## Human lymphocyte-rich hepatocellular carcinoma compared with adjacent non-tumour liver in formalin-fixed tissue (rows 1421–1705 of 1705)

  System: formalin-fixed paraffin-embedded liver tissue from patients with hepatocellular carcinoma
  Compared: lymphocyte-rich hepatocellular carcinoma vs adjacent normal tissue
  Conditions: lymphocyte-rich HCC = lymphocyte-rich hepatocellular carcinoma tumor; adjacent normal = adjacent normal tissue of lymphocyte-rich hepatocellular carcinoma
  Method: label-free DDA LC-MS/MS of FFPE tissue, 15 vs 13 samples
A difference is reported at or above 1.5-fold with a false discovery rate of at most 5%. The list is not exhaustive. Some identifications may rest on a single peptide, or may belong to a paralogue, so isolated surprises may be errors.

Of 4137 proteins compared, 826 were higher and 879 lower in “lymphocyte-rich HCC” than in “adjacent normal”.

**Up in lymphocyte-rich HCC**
  EIF2B3 (Translation initiation factor eIF2B subunit gamma); 1.6×, 13/15 agree
  SNRPB (Small nuclear ribonucleoprotein-associated proteins B and B'); 1.6×, 14/15 agree
  NUP107 (Nuclear pore complex protein Nup107); 1.6×, 14/15 agree
  MAP1LC3B2 (Microtubule-associated protein 1 light chain 3 beta 2); 1.6×, 14/15 agree
  POLR2E (DNA-directed RNA polymerases I, II, and III subunit RPABC1); 1.6×, 15/15 agree
  HS1BP3 (HCLS1-binding protein 3); 1.6×, 15/15 agree
  CCDC9 (Coiled-coil domain-containing protein 9); 1.6×, 15/15 agree
  SEPTIN9 (Septin-9); 1.6×, 15/15 agree
  DCTD (Deoxycytidylate deaminase); 1.6×, 14/15 agree
  PPP1R11 (E3 ubiquitin-protein ligase PPP1R11); 1.6×, 15/15 agree
  PAFAH1B3 (Platelet-activating factor acetylhydrolase IB subunit alpha1); 1.6×, 15/15 agree
  EXOSC3 (Exosome complex component RRP40); 1.6×, 15/15 agree
  RBBP4 (Histone-binding protein RBBP4); 1.6×, 15/15 agree
  M6PR (Cation-dependent mannose-6-phosphate receptor); 1.6×, 13/15 agree
  EMILIN1 (EMILIN-1); 1.6×, 14/15 agree
  ZGPAT (Zinc finger CCCH-type with G patch domain-containing protein); 1.6×, 14/15 agree
  DAB2 (Disabled homolog 2); 1.6×, 14/15 agree
  SNU13 (NHP2-like protein 1); 1.6×, 15/15 agree
  DPT (Dermatopontin); 1.6×, 14/15 agree
  MX1 (Interferon-induced GTP-binding protein Mx1); 1.6×, 13/15 agree
  GFM2 (Ribosome-releasing factor 2, mitochondrial); 1.6×, 12/15 agree
  FNTA (Protein farnesyltransferase/geranylgeranyltransferase type-1 subunit alpha); 1.6×, 14/15 agree
  H2BC17 (Histone H2B type 1-O); 1.6×, 15/15 agree
  EIF3A (Eukaryotic translation initiation factor 3 subunit A); 1.6×, 15/15 agree
  SELENOP (Selenoprotein P); 1.6×, 14/14 agree
  LSM12 (Protein LSM12); 1.6×, 15/15 agree
  WNK1 (Serine/threonine-protein kinase WNK1); 1.6×, 15/15 agree
  EIF2S2 (Eukaryotic translation initiation factor 2 subunit 2); 1.6×, 13/15 agree
  STIP1 (Stress-induced-phosphoprotein 1); 1.6×, 14/15 agree
  ARL2 (ADP-ribosylation factor-like protein 2); 1.6×, 12/15 agree
  RAB4B (Ras-related protein Rab-4B); 1.6×, 15/15 agree
  UBE2Z (Ubiquitin-conjugating enzyme E2 Z); 1.6×, 15/15 agree
  SNRNP70 (U1 small nuclear ribonucleoprotein 70 kDa); 1.6×, 15/15 agree
  ATG3 (Ubiquitin-like-conjugating enzyme ATG3); 1.6×, 15/15 agree
  NFKB2 (Nuclear factor NF-kappa-B p100 subunit); 1.6×, 15/15 agree
  PSAP (Prosaposin); 1.6×, 14/15 agree
  H1-10 (Histone H1.10); 1.6×, 15/15 agree
  LXN (Latexin); 1.6×, 13/15 agree
  VARS1 (Valine--tRNA ligase); 1.6×, 15/15 agree
  C11orf96 (Uncharacterized protein C11orf96); 1.6×, 13/15 agree
  CELF2 (CUGBP Elav-like family member 2); 1.6×, 13/15 agree
  FOLR2 (Folate receptor beta); 1.6×, 15/15 agree
  CEMIP2 (Cell surface hyaluronidase CEMIP2); 1.6×, 9/10 agree
  TNFAIP2 (Tumor necrosis factor alpha-induced protein 2); 1.6×, 14/15 agree
  GDI1 (Rab GDP dissociation inhibitor alpha); 1.6×, 15/15 agree
  ARPC5 (Actin-related protein 2/3 complex subunit 5); 1.6×, 15/15 agree
  BCAS2 (Pre-mRNA-splicing factor SPF27); 1.6×, 13/15 agree
  U2AF1 (Splicing factor U2AF 35 kDa subunit); 1.6×, 10/12 agree
  MFGE8 (Lactadherin); 1.6×, 12/15 agree
  NAT10 (RNA cytidine acetyltransferase); 1.6×, 14/15 agree
  ZNF207 (BUB3-interacting and GLEBS motif-containing protein ZNF207); 1.6×, 15/15 agree
  RCC1L (RCC1-like G exchanging factor-like protein); 1.6×, 15/15 agree
  API5 (Apoptosis inhibitor 5); 1.6×, 15/15 agree
  TOMM70 (Mitochondrial import receptor subunit TOM70); 1.6×, 15/15 agree
  LUC7L3 (Luc7-like protein 3); 1.6×, 15/15 agree
  PES1 (Pescadillo homolog); 1.6×, 14/15 agree
  EIF2B2 (Translation initiation factor eIF2B subunit beta); 1.6×, 14/15 agree
  EIF3F (Eukaryotic translation initiation factor 3 subunit F); 1.6×, 15/15 agree
  RHOG (Rho-related GTP-binding protein RhoG); 1.6×, 15/15 agree
  PPIG (Peptidyl-prolyl cis-trans isomerase G); 1.6×, 9/9 agree
  RAB5C (Ras-related protein Rab-5C); 1.6×, 15/15 agree
  CMTR1 (Cap-specific mRNA (nucleoside-2'-O-)-methyltransferase 1); 1.6×, 14/15 agree
  LAMTOR2 (Ragulator complex protein LAMTOR2); 1.6×, 14/15 agree
  HK1 (Hexokinase-1); 1.6×, 13/15 agree
  SNX5 (Sorting nexin-5); 1.5×, 13/15 agree
  GYG1 (Glycogenin-1); 1.5×, 14/15 agree
  SNRPD2 (Small nuclear ribonucleoprotein Sm D2); 1.5×, 15/15 agree
  VPS51 (Vacuolar protein sorting-associated protein 51 homolog); 1.5×, 14/14 agree
  ATP6V0A1 (V-type proton ATPase 116 kDa subunit a 1); 1.5×, 12/15 agree
  APOL1 (Apolipoprotein L1); 1.5×, 12/15 agree
  CUL4B (Cullin-4B); 1.5×, 12/15 agree
  PI4K2A (Phosphatidylinositol 4-kinase type 2-alpha); 1.5×, 13/15 agree
  SNRPD3 (Small nuclear ribonucleoprotein Sm D3); 1.5×, 15/15 agree
  SMU1 (WD40 repeat-containing protein SMU1); 1.5×, 15/15 agree
  DDX39B (Spliceosome RNA helicase DDX39B); 1.5×, 15/15 agree
  MRPL28 (Large ribosomal subunit protein bL28m); 1.5×, 14/15 agree
  ARPC4 (Actin-related protein 2/3 complex subunit 4); 1.5×, 15/15 agree
  LDHB (L-lactate dehydrogenase B chain); 1.5×, 15/15 agree
  NCBP2 (Nuclear cap-binding protein subunit 2); 1.5×, 15/15 agree
  VAMP2 (Vesicle-associated membrane protein 2); 1.5×, 14/15 agree
  NAA25 (N-alpha-acetyltransferase 25, NatB auxiliary subunit); 1.5×, 15/15 agree
  PRPF8 (Pre-mRNA-processing-splicing factor 8); 1.5×, 13/15 agree
  HNRNPH1 (Heterogeneous nuclear ribonucleoprotein H); 1.5×, 15/15 agree
  SRRT (Serrate RNA effector molecule homolog); 1.5×, 14/15 agree
  CAPZA1 (F-actin-capping protein subunit alpha-1); 1.5×, 15/15 agree
  KHSRP (Far upstream element-binding protein 2); 1.5×, 15/15 agree
  RRAGC (Ras-related GTP-binding protein C); 1.5×, 14/15 agree
  QSOX1 (Sulfhydryl oxidase 1); 1.5×, 14/14 agree
  RCL1 (RNA 3'-terminal phosphate cyclase-like protein); 1.5×, 15/15 agree
  ARHGAP1 (Rho GTPase-activating protein 1); 1.5×, 14/15 agree
  ZNF512 (Zinc finger protein 512); 1.5×, 13/14 agree
  CARS2 (Probable cysteine--tRNA ligase, mitochondrial); 1.5×, 14/15 agree
  H1-4 (Histone H1.4); 1.5×, 15/15 agree
  DCDC1 (Doublecortin domain-containing protein 1); 1.5×, 14/15 agree
  GLIPR2 (Golgi-associated plant pathogenesis-related protein 1); 1.5×, 14/15 agree
  SRSF3 (Serine/arginine-rich splicing factor 3); 1.5×, 14/15 agree
  EPB41L2 (Band 4.1-like protein 2); 1.5×, 14/15 agree
  SUPT16H (FACT complex subunit SPT16); 1.5×, 14/15 agree
  TLN1 (Talin-1); 1.5×, 15/15 agree
  CPSF7 (Cleavage and polyadenylation specificity factor subunit 7); 1.5×, 14/15 agree
  PPP1CC (Serine/threonine-protein phosphatase PP1-gamma catalytic subunit); 1.5×, 15/15 agree
  PSPH (Phosphoserine phosphatase); 1.5×, 15/15 agree
  H4C1 (Histone H4); 1.5×, 15/15 agree
  OGN (Mimecan); 1.5×, 12/15 agree
  GBP1 (Guanylate-binding protein 1); 1.5×, 12/15 agree
  DDX5 (Probable ATP-dependent RNA helicase DDX5); 1.5×, 15/15 agree
  CUL2 (Cullin-2); 1.5×, 15/15 agree
  RO60 (RNA-binding protein RO60); 1.5×, 15/15 agree
  ARL6IP5 (PRA1 family protein 3); 1.5×, 12/15 agree
  MRPS23 (Small ribosomal subunit protein mS23); 1.5×, 15/15 agree
  ADPGK (ADP-dependent glucokinase); 1.5×, 13/15 agree
  ACSL3 (Fatty acid CoA ligase Acsl3); 1.5×, 15/15 agree
  LASP1 (LIM and SH3 domain protein 1); 1.5×, 13/15 agree
  CAST (Calpastatin); 1.5×, 14/15 agree
  SPARC (SPARC); 1.5×, 13/14 agree
  DTYMK (Thymidylate kinase); 1.5×, 15/15 agree

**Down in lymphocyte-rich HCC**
  MICALL1 (MICAL-like protein 1); 1.7×, 15/15 agree
  NAAA (N-acylethanolamine-hydrolyzing acid amidase); 1.7×, 13/15 agree
  MT-CO2 (Cytochrome c oxidase subunit 2); 1.7×, 15/15 agree
  TMT1A (Thiol S-methyltransferase TMT1A); 1.7×, 15/15 agree
  LDHA (L-lactate dehydrogenase A chain); 1.7×, 15/15 agree
  F12 (Coagulation factor XII); 1.7×, 12/15 agree
  SEC11C (Signal peptidase complex catalytic subunit SEC11C); 1.7×, 13/15 agree
  ATP5MG (ATP synthase F(0) complex subunit g, mitochondrial); 1.7×, 15/15 agree
  OCIAD1 (OCIA domain-containing protein 1); 1.7×, 15/15 agree
  ITGA1 (Integrin alpha-1); 1.7×, 15/15 agree
  CHDH (Choline dehydrogenase, mitochondrial); 1.7×, 13/15 agree
  ANXA9 (Annexin A9); 1.7×, 11/14 agree
  ALDOC (Fructose-bisphosphate aldolase C); 1.7×, 15/15 agree
  HSD17B4 (Peroxisomal multifunctional enzyme type 2); 1.7×, 14/15 agree
  PRKAB2 (5'-AMP-activated protein kinase subunit beta-2); 1.7×, 15/15 agree
  APOO (MICOS complex subunit MIC26); 1.7×, 14/15 agree
  DNPEP (Aspartyl aminopeptidase); 1.7×, 15/15 agree
  PRDX6 (Peroxiredoxin-6); 1.7×, 15/15 agree
  NDUFC2 (NADH dehydrogenase [ubiquinone] 1 subunit C2); 1.7×, 14/15 agree
  FUCA2 (Plasma alpha-L-fucosidase); 1.7×, 13/15 agree
  OPLAH (5-oxoprolinase); 1.7×, 14/15 agree
  ABCB4 (Phosphatidylcholine translocator ABCB4); 1.6×, 7/7 agree
  PMM2 (Phosphomannomutase 2); 1.6×, 15/15 agree
  GUSB (Beta-glucuronidase); 1.6×, 15/15 agree
  ARSD (Arylsulfatase D); 1.6×, 8/8 agree
  IQGAP2 (Ras GTPase-activating-like protein IQGAP2); 1.6×, 15/15 agree
  PGM3 (Phosphoacetylglucosamine mutase); 1.6×, 13/15 agree
  EBP (3-beta-hydroxysteroid-Delta(8),Delta(7)-isomerase); 1.6×, 13/13 agree
  NOMO2 (BOS complex subunit NOMO2); 1.6×, 14/15 agree
  NHERF2 (Na(+)/H(+) exchange regulatory cofactor NHE-RF2); 1.6×, 14/15 agree
  GSTO1 (Glutathione S-transferase omega-1); 1.6×, 15/15 agree
  CIAO1 (Probable cytosolic iron-sulfur protein assembly protein CIAO1); 1.6×, 11/15 agree
  ELMO2 (Engulfment and cell motility protein 2); 1.6×, 14/15 agree
  APRT (Adenine phosphoribosyltransferase); 1.6×, 15/15 agree
  DNAJA3 (DnaJ homolog subfamily A member 3, mitochondrial); 1.6×, 14/15 agree
  ZNF638 (Zinc finger protein 638); 1.6×, 10/10 agree
  SDC1 (Syndecan-1); 1.6×, 13/14 agree
  MRPL53 (Large ribosomal subunit protein mL53); 1.6×, 14/15 agree
  COX6C (Cytochrome c oxidase subunit 6C); 1.6×, 8/9 agree
  MRC1 (Macrophage mannose receptor 1); 1.6×, 15/15 agree
  CLMN (Calmin); 1.6×, 12/15 agree
  ATP1B1 (Sodium/potassium-transporting ATPase subunit beta-1); 1.6×, 15/15 agree
  DBT (Lipoamide acyltransferase component of branched-chain alpha-keto acid dehydrogenase complex, mitochondrial); 1.6×, 14/15 agree
  PNPLA6 (Patatin-like phospholipase domain-containing protein 6); 1.6×, 15/15 agree
  TANGO2 (Transport and Golgi organization protein 2 homolog); 1.6×, 14/15 agree
  IGFBP1 (Insulin-like growth factor-binding protein 1); 1.6×, 13/14 agree
  PALM2AKAP2 (PALM2-AKAP2 fusion protein); 1.6×, 15/15 agree
  NUDC (Nuclear migration protein nudC); 1.6×, 15/15 agree
  DPYSL3 (Dihydropyrimidinase-related protein 3); 1.6×, 15/15 agree
  ATG7 (Ubiquitin-like modifier-activating enzyme ATG7); 1.6×, 14/14 agree
  WDR12 (Ribosome biogenesis protein WDR12); 1.6×, 12/12 agree
  KPNA6 (Importin subunit alpha-7); 1.6×, 15/15 agree
  LMF1 (Lipase maturation factor 1); 1.6×, 14/14 agree
  RDH5 (Retinol dehydrogenase 5); 1.6×, 14/15 agree
  ABHD6 (Monoacylglycerol lipase ABHD6); 1.6×, 10/10 agree
  SCRN2 (Secernin-2); 1.6×, 15/15 agree
  MSRB2 (Methionine-R-sulfoxide reductase B2, mitochondrial); 1.6×, 13/15 agree
  ECH1 (Delta(3,5)-Delta(2,4)-dienoyl-CoA isomerase, mitochondrial); 1.6×, 13/15 agree
  MECR (Enoyl-[acyl-carrier-protein] reductase, mitochondrial); 1.6×, 14/15 agree
  H6PD (GDH/6PGL endoplasmic bifunctional protein); 1.6×, 15/15 agree
  SLC25A3 (Solute carrier family 25 member 3); 1.6×, 14/15 agree
  NAPRT (Nicotinate phosphoribosyltransferase); 1.6×, 14/15 agree
  AP1M1 (AP-1 complex subunit mu-1); 1.6×, 15/15 agree
  AKR1C2 (Aldo-keto reductase family 1 member C2); 1.6×, 15/15 agree
  AMACR (Alpha-methylacyl-CoA racemase); 1.6×, 15/15 agree
  PROSER2 (Proline and serine-rich protein 2); 1.6×, 13/13 agree
  ASMTL (Probable bifunctional dTTP/UTP pyrophosphatase/methyltransferase protein); 1.6×, 12/14 agree
  HADH (Hydroxyacyl-coenzyme A dehydrogenase, mitochondrial); 1.6×, 12/15 agree
  OGDH (2-oxoglutarate dehydrogenase complex component E1); 1.6×, 15/15 agree
  HIBCH (3-hydroxyisobutyryl-CoA hydrolase, mitochondrial); 1.6×, 14/15 agree
  ECI2 (Enoyl-CoA delta isomerase 2); 1.6×, 14/15 agree
  TPP1 (Tripeptidyl-peptidase 1); 1.6×, 14/15 agree
  GCSH (Glycine cleavage system H protein, mitochondrial); 1.6×, 12/14 agree
  ATPAF2 (ATP synthase mitochondrial F1 complex assembly factor 2); 1.6×, 14/15 agree
  FABP3 (Fatty acid-binding protein, heart); 1.6×, 13/15 agree
  CMAS (N-acylneuraminate cytidylyltransferase); 1.6×, 15/15 agree
  CMPK1 (UMP-CMP kinase); 1.6×, 15/15 agree
  CNDP2 (Cytosolic non-specific dipeptidase); 1.6×, 15/15 agree
  NDUFB4 (NADH dehydrogenase [ubiquinone] 1 beta subcomplex subunit 4); 1.6×, 15/15 agree
  RFC4 (Replication factor C subunit 4); 1.6×, 11/13 agree
  MKRN2 (E3 ubiquitin-protein ligase makorin-2); 1.6×, 10/12 agree
  NDUFA9 (NADH dehydrogenase [ubiquinone] 1 alpha subcomplex subunit 9, mitochondrial); 1.6×, 15/15 agree
  KRT8 (Keratin, type II cytoskeletal 8); 1.6×, 15/15 agree
  DDX3X (ATP-dependent RNA helicase DDX3X); 1.6×, 14/15 agree
  COX4I1 (Cytochrome c oxidase subunit 4 isoform 1, mitochondrial); 1.6×, 15/15 agree
  SHFL (Shiftless antiviral inhibitor of ribosomal frameshifting protein); 1.6×, 15/15 agree
  DUSP3 (Dual specificity protein phosphatase 3); 1.6×, 15/15 agree
  FDPS (Farnesyl pyrophosphate synthase); 1.6×, 12/15 agree
  TECR (Very-long-chain enoyl-CoA reductase); 1.6×, 14/15 agree
  ACOX3 (Peroxisomal acyl-coenzyme A oxidase 3); 1.6×, 13/15 agree
  STX4 (Syntaxin-4); 1.6×, 14/15 agree
  TGM2 (Protein-glutamine gamma-glutamyltransferase 2); 1.6×, 14/15 agree
  HEBP2 (Heme-binding protein 2); 1.6×, 14/15 agree
  MGST3 (Glutathione S-transferase 3, mitochondrial); 1.6×, 15/15 agree
  TXNDC17 (Thioredoxin domain-containing protein 17); 1.6×, 15/15 agree
  SUCLA2 (Succinate--CoA ligase [ADP-forming] subunit beta, mitochondrial); 1.6×, 13/15 agree
  SEC24D (Protein transport protein Sec24D); 1.6×, 14/15 agree
  ACSS3 (Acyl-CoA synthetase short-chain family member 3, mitochondrial); 1.6×, 15/15 agree
  MYO18A (Unconventional myosin-XVIIIa); 1.6×, 15/15 agree
  PGP (Glycerol-3-phosphate phosphatase); 1.6×, 15/15 agree
  NDUFA13 (NADH dehydrogenase [ubiquinone] 1 alpha subcomplex subunit 13); 1.6×, 15/15 agree
  PPP1R8 (Nuclear inhibitor of protein phosphatase 1); 1.6×, 15/15 agree
  HSPD1 (60 kDa heat shock protein, mitochondrial); 1.6×, 13/15 agree
  POFUT1 (GDP-fucose protein O-fucosyltransferase 1); 1.6×, 13/15 agree
  ETFA (Electron transfer flavoprotein subunit alpha, mitochondrial); 1.6×, 14/15 agree
  LONP1 (Lon protease homolog, mitochondrial); 1.6×, 14/15 agree
  NIT1 (Deaminated glutathione amidase); 1.6×, 15/15 agree
  ERLIN2 (Erlin-2); 1.6×, 15/15 agree
  THOP1 (Thimet oligopeptidase); 1.6×, 15/15 agree
  GLB1 (Beta-galactosidase); 1.6×, 15/15 agree
  RAPH1 (Ras-associated and pleckstrin homology domains-containing protein 1); 1.6×, 12/15 agree
  ABCB7 (Iron-sulfur clusters transporter ABCB7, mitochondrial); 1.6×, 15/15 agree
  APOB (Apolipoprotein B-100); 1.6×, 13/15 agree
  MVD (Diphosphomevalonate decarboxylase); 1.6×, 15/15 agree
  CYGB (Cytoglobin); 1.6×, 14/15 agree
  PGAM1 (Phosphoglycerate mutase 1); 1.6×, 15/15 agree
  EFTUD2 (116 kDa U5 small nuclear ribonucleoprotein component); 1.5×, 15/15 agree
  PGAM5 (Serine/threonine-protein phosphatase PGAM5, mitochondrial); 1.5×, 14/15 agree
  HRG (Histidine-rich glycoprotein); 1.5×, 13/15 agree
  KRCC1 (Lysine-rich coiled-coil protein 1); 1.5×, 8/8 agree
  CADM1 (Cell adhesion molecule 1); 1.5×, 10/10 agree
  HADHA (Trifunctional enzyme subunit alpha, mitochondrial); 1.5×, 13/15 agree
  CDC73 (Parafibromin); 1.5×, 14/14 agree
  CTSL (Procathepsin L); 1.5×, 15/15 agree
  CAMSAP3 (Calmodulin-regulated spectrin-associated protein 3); 1.5×, 8/10 agree
  PDXDC1 (Pyridoxal-dependent decarboxylase domain-containing protein 1); 1.5×, 11/15 agree
  C2orf72 (Uncharacterized protein C2orf72); 1.5×, 13/15 agree
  SUGCT (Succinyl-CoA:glutarate CoA-transferase); 1.5×, 9/11 agree
  PREP (Prolyl endopeptidase); 1.5×, 15/15 agree
  PDIA5 (Protein disulfide-isomerase A5); 1.5×, 14/15 agree
  ZBTB8OS (Protein archease); 1.5×, 15/15 agree
  PIK3AP1 (Phosphoinositide 3-kinase adapter protein 1); 1.5×, 12/15 agree
  CCDC25 (Coiled-coil domain-containing protein 25); 1.5×, 12/13 agree
  GK (Glycerol kinase); 1.5×, 14/15 agree
  CPT1A (Carnitine O-palmitoyltransferase 1, liver isoform); 1.5×, 13/15 agree
  ORM1 (Alpha-1-acid glycoprotein 1); 1.5×, 13/15 agree
  MT-ATP6 (ATP synthase F(0) complex subunit a); 1.5×, 14/14 agree
  STXBP6 (Syntaxin-binding protein 6); 1.5×, 13/14 agree
  ARSB (Arylsulfatase B); 1.5×, 14/15 agree
  HACD3 (Very-long-chain (3R)-3-hydroxyacyl-CoA dehydratase 3); 1.5×, 13/15 agree
  HMGB1 (High mobility group protein B1); 1.5×, 14/15 agree
  FERMT2 (Fermitin family homolog 2); 1.5×, 13/15 agree
  ALG5 (Dolichyl-phosphate beta-glucosyltransferase); 1.5×, 12/15 agree
  OSGEPL1 (tRNA N6-adenosine threonylcarbamoyltransferase, mitochondrial); 1.5×, 10/14 agree
  NDUFA2 (NADH dehydrogenase [ubiquinone] 1 alpha subcomplex subunit 2); 1.5×, 14/15 agree
  VPS35L (VPS35 endosomal protein-sorting factor-like); 1.5×, 9/11 agree
  GCLC (Glutamate--cysteine ligase catalytic subunit); 1.5×, 14/15 agree
  HSD17B11 (Estradiol 17-beta-dehydrogenase 11); 1.5×, 14/15 agree
  NUDT5 (ADP-sugar pyrophosphatase); 1.5×, 12/15 agree
  DHCR7 (7-dehydrocholesterol reductase); 1.5×, 12/15 agree
  SEPSECS (O-phosphoseryl-tRNA(Sec) selenium transferase); 1.5×, 14/15 agree
  NDUFS4 (NADH dehydrogenase [ubiquinone] iron-sulfur protein 4, mitochondrial); 1.5×, 15/15 agree
  UQCRC2 (Cytochrome b-c1 complex subunit 2, mitochondrial); 1.5×, 14/15 agree
  LPCAT3 (Lysophospholipid acyltransferase 5); 1.5×, 11/15 agree
  POLDIP2 (Polymerase delta-interacting protein 2); 1.5×, 15/15 agree
  NAGA (Alpha-N-acetylgalactosaminidase); 1.5×, 13/15 agree
  DPP9 (Dipeptidyl peptidase 9); 1.5×, 11/13 agree
  SUCLG2 (Succinate--CoA ligase [GDP-forming] subunit beta, mitochondrial); 1.5×, 14/15 agree
  P4HB (Protein disulfide-isomerase); 1.5×, 14/15 agree
  COA6 (Cytochrome c oxidase assembly factor 6 homolog); 1.5×, 11/15 agree
  SPRYD4 (SPRY domain-containing protein 4); 1.5×, 13/15 agree
  KRT18 (Keratin, type I cytoskeletal 18); 1.5×, 13/15 agree
  SKIC8 (Superkiller complex protein 8); 1.5×, 15/15 agree
  RPS27L (Ribosomal protein eS27-like); 1.5×, 15/15 agree
  SAR1B (Small COPII coat GTPase SAR1B); 1.5×, 13/15 agree
  GNAO1 (Guanine nucleotide-binding protein G(o) subunit alpha); 1.5×, 9/10 agree
  CGN (Cingulin); 1.5×, 6/6 agree
  HSD17B2 (17-beta-hydroxysteroid dehydrogenase type 2); 1.5×, 13/15 agree
  RAB20 (Ras-related protein Rab-20); 1.5×, 12/13 agree